# ileS Isoleucine--tRNA ligase in Proteus mirabilis

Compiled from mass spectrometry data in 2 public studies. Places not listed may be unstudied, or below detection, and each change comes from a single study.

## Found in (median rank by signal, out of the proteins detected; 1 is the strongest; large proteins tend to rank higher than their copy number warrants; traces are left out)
  cultured cells; #110 of 1700 (1 study)
  biofilm (Proteus mirabilis with Escherichia coli); #390 of 5300 (1 study)
  biofilm (Proteus mirabilis with Escherichia coli with Enterococcus faecalis); #410 of 5700 (1 study)
  biofilm (Proteus mirabilis with Enterococcus faecalis); #410 of 5000 (1 study)